Title: aprF, Alkaline protease secretion protein AprF in Pseudomonas aeruginosa [Q03027]

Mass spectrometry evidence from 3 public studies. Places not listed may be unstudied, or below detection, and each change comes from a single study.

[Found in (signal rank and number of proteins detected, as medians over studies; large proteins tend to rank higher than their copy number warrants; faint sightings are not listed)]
cultured cells: #1600 of 2800 (3 studies, 1200 to 2000)

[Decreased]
Pseudomonas aeruginosa cultured in LB medium to early stationary phase; oxaborole-resistant mutant 5 vs wild type: 1.5× (n=4)
Pseudomonas aeruginosa cultured in LB medium to early stationary phase; oxaborole-resistant mutant 10 vs wild type: 1.8× (n=4)
Pseudomonas aeruginosa cultured in LB medium to early stationary phase; oxaborole-resistant mutant 11 vs wild type: 2× (n=4)